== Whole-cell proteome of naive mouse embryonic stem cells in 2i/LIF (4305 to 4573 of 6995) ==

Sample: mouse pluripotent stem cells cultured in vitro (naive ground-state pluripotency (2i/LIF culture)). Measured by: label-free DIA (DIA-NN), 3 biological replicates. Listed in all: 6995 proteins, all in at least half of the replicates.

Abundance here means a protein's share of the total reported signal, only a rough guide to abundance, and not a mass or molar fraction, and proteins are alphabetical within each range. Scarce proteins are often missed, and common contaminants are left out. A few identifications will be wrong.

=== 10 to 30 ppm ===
Broad substrate specificity ATP-binding cassette transporter ABCG2 (Abcg2) [Q7TMS5]
Costars family protein ABRACL (Abracl) [Q4KML4]
Arf-GAP with coiled-coil, ANK repeat and PH domain-containing protein 2 (Acap2) [Q6ZQK5]
Arf-GAP with GTPase, ANK repeat and PH domain-containing protein 1 (Agap1) [Q8BXK8]
1-acyl-sn-glycerol-3-phosphate acyltransferase epsilon (Agpat5) [Q9D1E8]
Agrin (Agrn) [A2ASQ1]
Aldehyde dehydrogenase family 16 member A1 (Aldh16a1) [Q571I9]
Succinate-semialdehyde dehydrogenase, mitochondrial (Aldh5a1) [Q8BWF0]
Anaphase-promoting complex subunit 2 (Anapc2) [Q8BZQ7]
Ankyrin repeat domain-containing protein 54 (Ankrd54) [Q91WK7]
Annexin A1 (Anxa1) [P10107]
AP-3 complex subunit sigma-1 (Ap3s1) [Q9DCR2]
Apoptotic protease-activating factor 1 (Apaf1) [O88879]
Aprataxin (Aptx) [Q7TQC5]
Aryl hydrocarbon receptor nuclear translocator (Arnt) [P53762]
Abnormal spindle-like microcephaly-associated protein homolog (Aspm) [Q8CJ27]
Arginyl-tRNA--protein transferase 1 (Ate1) [Q9Z2A5]
Ubiquitin-like modifier-activating enzyme ATG7 (Atg7) [Q9D906]
Serine/threonine-protein kinase ATR (Atr) [Q9JKK8]
Lipid droplet-regulating VLDL assembly factor AUP1 (Aup1) [P70295]
Bromodomain adjacent to zinc finger domain protein 1A (Baz1a) [O88379]
Dehydrogenase/reductase SDR family member 6 (Bdh2) [Q8JZV9]
BET1 homolog (Bet1) [O35623]
Protein aurora borealis (Bora) [Q8BS90]
Lys-63-specific deubiquitinase BRCC36 (Brcc3) [P46737]
Calcineurin-binding protein 1 (Cabin1) [G3X8Q1]
Splicing factor Cactin (Cactin) [Q9CS00]
Calcium-binding and coiled-coil domain-containing protein 1 (Calcoco1) [Q8CGU1]
Calmodulin-lysine N-methyltransferase (Camkmt) [Q3U2J5]
Calpain-2 catalytic subunit (Capn2) [O08529]
Chromobox protein homolog 7 (Cbx7) [Q8VDS3]
Coiled-coil domain-containing protein 134 (Ccdc134) [Q8C7V8]
Coiled-coil domain-containing protein 137 (Ccdc137) [Q8R0K4]
Protein Daple (Ccdc88c) [Q6VGS5]
Cyclin-K (Ccnk) [O88874]
Chromatin remodeling regulator CECR2 (Cecr2) [E9Q2Z1]
Cell surface hyaluronidase (Cemip2) [Q5FWI3]
Centromere-associated protein E (Cenpe) [Q6RT24]
Centromere protein F (Cenpf) [E9Q3P4]
Centrosome-associated protein CEP250 (Cep250) [Q60952]
Centrosomal protein of 57 kDa (Cep57) [Q8CEE0]
Centrosomal protein of 85 kDa (Cep85) [Q8BMK0]
Cilia- and flagella-associated protein 298 (Cfap298) [Q8BL95]
Chromodomain-helicase-DNA-binding protein 9 (Chd9) [Q8BYH8]
CCR4-NOT transcription complex subunit 7 (Cnot7) [Q60809]
Coordinator of PRMT5 and differentiation stimulator (Coprs) [Q9CQ13]
Cytochrome c oxidase assembly protein COX19 (Cox19) [Q8K0C8]
Carboxypeptidase D (Cpd) [O89001]
Serine/threonine-protein phosphatase CPPED1 (Cpped1) [Q8BFS6]
Carnitine O-palmitoyltransferase 2, mitochondrial (Cpt2) [P52825]
Protein disulfide isomerase Creld1 (Creld1) [Q91XD7]
Cysteine-rich PDZ-binding protein (Cript) [O70333]
Cytoplasmic tRNA 2-thiolation protein 1 (Ctu1) [Q99J10]
Death-associated protein kinase 3 (Dapk3) [O54784]
DDRGK domain-containing protein 1 (Ddrgk1) [Q80WW9]
D-glutamate cyclase, mitochondrial (Dglucy) [Q8BH86]
Protein diaphanous homolog 2 (Diaph2) [O70566]
Disks large homolog 3 (Dlg3) [P70175]
Dynein, axonemal, heavy chain 14 (Dnah14) [A0A571BGC3]
DnaJ homolog subfamily B member 12 (Dnajb12) [Q9QYI4]
Deoxyhypusine hydroxylase (Dohh) [Q99LN9]
2-(3-amino-3-carboxypropyl)histidine synthase subunit 2 (Dph2) [Q9CR25]
Dual specificity protein phosphatase 12 (Dusp12) [Q9D0T2]
EEF1A lysine methyltransferase 1 (Eef1akmt1) [Q9CY45]
EARP and GARP complex-interacting protein 1 (Eipr1) [Q8K0G5]
Structure-specific endonuclease subunit EME1 (Eme1) [Q8BJW7]
BRCA2-interacting transcriptional repressor EMSY (Emsy) [Q8BMB0]
Enhancer of polycomb homolog 2 (Epc2) [Q8C0I4]
Ephrin type-A receptor 4 (Epha4) [Q03137]
Epidermal growth factor receptor substrate 15 (Eps15) [P42567]
GTPase ERas (Eras) [Q7TN89]
Erlin-1 (Erlin1) [Q91X78]
Serine protease FAM111A (Fam111a) [Q9D2L9]
Protein FAM76B (Fam76b) [Q80XP8]
F-box only protein 42 (Fbxo42) [Q6PDJ6]
L-fucose kinase (Fcsk) [Q7TMC8]
FIGNL1-interacting regulator of recombination and mitosis (Firrm) [Q3TQQ9]
Folliculin (Flcn) [Q8QZS3]
FLYWCH family member 2 (Flywch2) [Q9CQE9]
Polypeptide N-acetylgalactosaminyltransferase 1 (Galnt1) [O08912]
Galactose-1-phosphate uridylyltransferase (Galt) [Q03249]
Glutamyl-tRNA(Gln) amidotransferase subunit C, mitochondrial (Gatc) [Q8CBY0]
Lysosomal acid glucosylceramidase (Gba1) [P17439]
Geranylgeranyl pyrophosphate synthase (Ggps1) [Q9WTN0]
ARF GTPase-activating protein GIT2 (Git2) [Q9JLQ2]
Glycerol kinase (Gk) [Q64516]
Golgin subfamily A member 2 (Golga2) [Q921M4]
Golgin subfamily A member 3 (Golga3) [P55937]
Golgi membrane protein 1 (Golm1) [Q91XA2]
GON-4-like protein (Gon4l) [Q9DB00]
Gephyrin (Gphn) [Q8BUV3]
GPN-loop GTPase 1 (Gpn1) [Q8VCE2]
Glutathione S-transferase kappa 1 (Gstk1) [Q9DCM2]
General transcription factor IIH subunit 4 (Gtf2h4) [O70422]
General transcription factor 3C polypeptide 6 (Gtf3c6) [Q9D8P7]
Glycogen [starch] synthase, muscle (Gys1) [Q9Z1E4]
Methyltransferase HEMK2 (Hemk2) [Q6SKR2]
Protein HEXIM2 (Hexim2) [Q3TVI4]
Protein HIRA (Hira) [Q61666]
Non-histone chromosomal protein HMG-14 (Hmgn1) [P18608]
Non-histone chromosomal protein HMG-17 (Hmgn2) [P09602]
Protein Hook homolog 3 (Hook3) [Q8BUK6]
Heparan sulfate 2-O-sulfotransferase 1 (Hs2st1) [Q8R3H7]
Intraflagellar transport protein 52 homolog (Ift52) [Q62559]
Inhibitor of growth protein 3 (Ing3) [Q8VEK6]
INO80 complex subunit B (Ino80b) [Q99PT3]
INO80 complex subunit E (Ino80e) [D3Z3H0]
Inositol polyphosphate multikinase (Ipmk) [Q7TT16]
Integrin alpha-V (Itgav) [P43406]
Inositol 1,4,5-trisphosphate-gated calcium channel ITPR3 (Itpr3) [P70227]
Janus kinase and microtubule-interacting protein 1 (Jakmip1) [Q8BVL9]
E3 ubiquitin-protein ligase KCMF1 (Kcmf1) [Q80UY2]
Histone-lysine N-methyltransferase 2A (Kmt2a) [P55200]
Histone-lysine N-methyltransferase 2D (Kmt2d) [Q6PDK2]
Kynurenine--oxoglutarate transaminase 3 (Kyat3) [Q71RI9]
Laminin subunit alpha-2 (Lama2) [Q60675]
Laminin subunit beta-2 (Lamb2) [Q61292]
Ligand-dependent corepressor (Lcor) [A0A571BE94]
Low-density lipoprotein receptor (Ldlr) [P35951]
Leukocyte receptor cluster member 8 homolog (Leng8) [Q8CBY3]
Lethal(2) giant larvae protein homolog 1 (Llgl1) [Q80Y17]
Transcription factor MafG (Mafg) [O54790]
Dolichyl-diphosphooligosaccharide--protein glycosyltransferase subunit MAGT1 (Magt1) [Q9CQY5]
Endoplasmic reticulum mannosyl-oligosaccharide 1,2-alpha-mannosidase (Man1b1) [A2AJ15]
Mitogen-activated protein kinase kinase kinase 7 (Map3k7) [Q62073]
Mitogen-activated protein kinase 14 (Mapk14) [P47811]
MAP kinase-activated protein kinase 5 (Mapkapk5) [O54992]
MAP3K12-binding inhibitory protein 1 (Mbip) [Q99LQ1]
Mitofusin-1 (Mfn1) [Q811U4]
Mitochondrial genome maintenance exonuclease 1 (Mgme1) [Q9CXC3]
Multiple inositol polyphosphate phosphatase 1 (Minpp1) [Q9Z2L6]
E3 ubiquitin-protein ligase makorin-2 (Mkrn2) [Q9ERV1]
Btk-PH-domain binding protein (Mllt1) [Q9ERL0]
Protein MMS22-like (Mms22l) [B1AUR6]
DNA-3-methyladenine glycosylase (Mpg) [Q04841]
rRNA methyltransferase 1, mitochondrial (Mrm1) [Q99J25]
Large ribosomal subunit protein mL42 (Mrpl42) [Q9CPV3]
Large ribosomal subunit protein mL51 (Mrpl51) [Q9CPY1]
Large ribosomal subunit protein mL54 (Mrpl54) [Q9CPW3]
Large ribosomal subunit protein mL65 (Mrps30) [Q9D0G0]
Myb/SANT-like DNA-binding domain-containing protein 2 (Msantd2) [Q6NZR2]
Transcription termination factor 3, mitochondrial (Mterf3) [Q8R3J4]
Methenyltetrahydrofolate synthase domain-containing protein (Mthfsd) [Q3URQ7]
Unconventional myosin-VI (Myo6) [Q64331]
Alpha-N-acetylgalactosaminidase (Naga) [Q9QWR8]
Neuron navigator 2 (Nav2) [V9GXT3]
Neuroblastoma-amplified sequence (Nbas) [E9Q411]
Condensin-2 complex subunit H2 (Ncaph2) [Q8BSP2]
Neutral cholesterol ester hydrolase 1 (Nceh1) [Q8BLF1]
NADH dehydrogenase [ubiquinone] 1 alpha subcomplex subunit 4-like 2 (Ndufa4l2) [Q4FZG9]
Neurofilament light polypeptide (Nefl) [P08551]
Nuclear factor NF-kappa-B p100 subunit (Nfkb2) [Q9WTK5]
Nidogen-1 (Nid1) [P10493]
NKAP domain-containing 1 (Nkapd1) [E9PUQ3]
Nicotinamide/nicotinic acid mononucleotide adenylyltransferase 1 (Nmnat1) [Q9EPA7]
Cancer-related nucleoside-triphosphatase homolog (Ntpcr) [Q9CQA9]
Diphosphoinositol polyphosphate phosphohydrolase 2 (Nudt4) [Q8R2U6]
Nucleoporin NUP42 (Nup42) [Q8CIC2]
Centriole and centriolar satellite protein OFD1 (Ofd1) [Q80Z25]
Optineurin (Optn) [Q8K3K8]
Oxysterol-binding protein-related protein 9 (Osbpl9) [A2A8Z1]
Serine/threonine-protein kinase PAK 1 (Pak1) [O88643]
PAX-interacting protein 1 (Paxip1) [Q6NZQ4]
Pyruvate carboxylase, mitochondrial (Pc) [Q05920]
Pterin-4-alpha-carbinolamine dehydratase 2 (Pcbd2) [Q9CZL5]
Phosducin-like protein (Pdcl) [Q9DBX2]
Peroxisomal ATPase PEX1 (Pex1) [Q5BL07]
PHD finger protein 20 (Phf20) [Q8BLG0]
PIN2/TERF1-interacting telomerase inhibitor 1 (Pinx1) [Q9CZX5]
1-phosphatidylinositol 4,5-bisphosphate phosphodiesterase (Plcb4) [Q91UZ1]
Plastin-1 (Pls1) [Q3V0K9]
Melanocyte protein PMEL (Pmel) [Q60696]
Protein phosphatase 1F (Ppm1f) [Q8CGA0]
Protein kinase C iota type (Prkci) [Q62074]
Prostamide/prostaglandin F synthase (Prxl2b) [Q9DB60]
Presenilin-1 (Psen1) [P49769]
Proteasome subunit alpha type-8 (Psma8) [Q9CWH6]
Phosphatidylinositol 3,4,5-trisphosphate 3-phosphatase and dual-specificity protein phosphatase PTEN (Pten) [O08586]
Protein tyrosine phosphatase type IVA 1 (Ptp4a1) [Q63739]
Receptor-type tyrosine-protein phosphatase F (Ptprf) [A2A8L5]
UPF0547 protein C16orf87 homolog (Q9CR55)
Ras-related protein Rab-4B (Rab4b) [Q91ZR1]
DNA repair protein RAD51 homolog 3 (Rad51c) [Q924H5]
RAF proto-oncogene serine/threonine-protein kinase (Raf1) [Q99N57]
Ran-binding protein 17 (Ranbp17) [Q99NF8]
RE1-silencing transcription factor (Rest) [Q8VIG1]
E3 ubiquitin-protein ligase RNF126 (Rnf126) [Q91YL2]
E3 ubiquitin-protein ligase RNF169 (Rnf169) [E9Q7F2]
Aminopeptidase B (Rnpep) [Q8VCT3]
Protein XRP2 (Rp2) [Q9EPK2]
Retinitis pigmentosa 9 protein homolog (rp9) [P97762]
Ribonuclease P protein subunit p25-like protein (Rpp25l) [Q99JH1]
Ras-related GTP-binding protein B (Rragb) [Q6NTA4]
Ras-responsive element-binding protein 1 (Rreb1) [Q3UH06]
Replication termination factor 2 (Rtf2) [Q99K95]
Ryanodine receptor 3 (Ryr3) [A2AGL3]
Splicing factor, arginine/serine-rich 19 (Scaf1) [Q5U4C3]
Sec1 family domain-containing protein 2 (Scfd2) [Q8BTY8]
Sec24-related gene family, member B (S. cerevisiae) (Sec24b) [Q80ZX0]
Protein transport protein Sec61 subunit alpha isoform 1 (Sec61a1) [P61620]
Selenocysteine insertion sequence-binding protein 2 (Secisbp2) [Q3U1C4]
Protein sel-1 homolog 1 (Sel1l) [Q9Z2G6]
Endophilin-B1 (Sh3glb1) [Q9JK48]
Nucleotide exchange factor SIL1 (Sil1) [Q9EPK6]
Signal-induced proliferation-associated 1-like protein 3 (Sipa1l3) [G3X9J0]
Mitochondrial carnitine/acylcarnitine carrier protein (Slc25a20) [Q9Z2Z6]
Solute carrier family 2, facilitated glucose transporter member 1 (Slc2a1) [P17809]
Solute carrier family 35 member F2 (Slc35f2) [Q7TML3]
Choline transporter-like protein 2 (Slc44a2) [Q8BY89]
Large neutral amino acids transporter small subunit 1 (Slc7a5) [Q9Z127]
Schlafen family member 8 (Slfn8) [B1ARD8]
Sorting nexin-30 (Snx30) [Q8CE50]
Sperm-associated antigen 5 (Spag5) [Q7TME2]
Spindlin interactor and repressor of chromatin-binding protein (Spindoc) [Q05AH6]
Signal transducer and activator of transcription 2 (Stat2) [Q9WVL2]
Serine/threonine-protein kinase 26 (Stk26) [Q99JT2]
Histone-lysine N-methyltransferase SUV39H2 (Suv39h2) [Q9EQQ0]
Supervillin (Svil) [Q8K4L3]
Synaptojanin-2-binding protein (Synj2bp) [Q9D6K5]
Transcription initiation factor TFIID subunit 1 (Taf1) [Q80UV9]
TATA box-binding protein-associated factor RNA polymerase I subunit B (Taf1b) [P97358]
Transcription initiation factor TFIID subunit 2 (Taf2) [Q8C176]
Tubulin-specific chaperone C (Tbcc) [Q8VCN9]
Ribosome quality control complex subunit TCF25 (Tcf25) [Q8R3L2]
Telomere length regulation protein TEL2 homolog (Telo2) [Q9DC40]
AP-4 complex accessory subunit Tepsin (Tepsin) [Q3U3N6]
THAP domain-containing protein 11 (Thap11) [Q9JJD0]
U6 snRNA (guanine-N(2))-methyltransferase THUMPD2 (Thumpd2) [Q9CZB3]
Rho guanine nucleotide exchange factor TIAM1 (Tiam1) [Q60610]
Mitochondrial import inner membrane translocase subunit Tim10 B (Timm10b) [Q9WV96]
Tight junction-associated protein 1 (Tjap1) [Q9DCD5]
Transmembrane p24-trafficking protein 7 (Tmed7) [D3YZZ5]
Putative divalent cation/proton antiporter TMEM165 (Tmem165) [P52875]
Transmembrane protein 177 (Tmem177) [Q8BPE4]
Transmembrane protein 33 (Tmem33) [Q9CR67]
Tropomyosin beta chain (Tpm2) [P58774]
Trafficking protein particle complex subunit 1 (Trappc1) [Q5NCF2]
tRNA methyltransferase 10 homolog A (Trmt10a) [Q8C1Z8]
Cellular tumor antigen p53 (Trp53) [A0A158SIS7]
Pseudouridylate synthase TRUB1 (Trub1) [Q8C0D0]
tRNA wybutosine-synthesizing protein 3 homolog (Tyw3) [Q8BSA9]
Ubinuclein-2 (Ubn2) [Q80WC1]
UBX domain-containing protein 6 (Ubxn6) [Q99PL6]
BRCA1-A complex subunit RAP80 (Uimc1) [Q5U5Q9]
Ubiquitin carboxyl-terminal hydrolase 24 (Usp24) [B1AY13]
Vesicle-associated membrane protein 4 (Vamp4) [O70480]
Intermembrane lipid transfer protein VPS13C (Vps13c) [Q8BX70]
VPS35 endosomal protein-sorting factor-like (Vps35l) [Q8BWQ6]
Vacuolar protein sorting-associated protein 41 homolog (Vps41) [Q5KU39]
Vacuolar protein sorting-associated protein 52 homolog (Vps52) [Q8C754]
Serine/threonine-protein kinase VRK3 (Vrk3) [Q8K3G5]
Tryptophan--tRNA ligase, mitochondrial (Wars2) [Q9CYK1]
tRNA (34-2'-O)-methyltransferase regulator WDR6 (Wdr6) [Q99ME2]
WD repeat domain phosphoinositide-interacting protein 2 (Wipi2) [Q80W47]
Zinc finger and BTB domain-containing protein 11 (Zbtb11) [G5E8B9]
Zinc finger protein 217 (Zfp217) [Q3U0X6]
E3 ubiquitin-protein ligase ZFP91 (Zfp91) [Q62511]
Zinc finger protein 936 (Zfp936) [F6QN44]
Zinc finger protein 976 (Zfp976) [A0A087WSF4]
Zinc finger protein ZIC 5 (Zic5) [Q7TQ40]
Zinc finger protein 148 (Znf148) [Q61624]
Zinc finger protein 318 (Znf318) [Q99PP2]
E3 SUMO-protein ligase ZNF451 (Znf451) [Q8C0P7]
Zinc finger protein 516 (Znf516) [Q7TSH3]
Zinc finger protein 568 (Znf568) [E9PYI1]
Zinc finger protein 609 (Znf609) [Q8BZ47]
Zinc finger protein 652 (Znf652) [Q5DU09]
Zinc finger protein 710 (Znf710) [Q3U288]
DNA annealing helicase and endonuclease ZRANB3 (Zranb3) [Q6NZP1]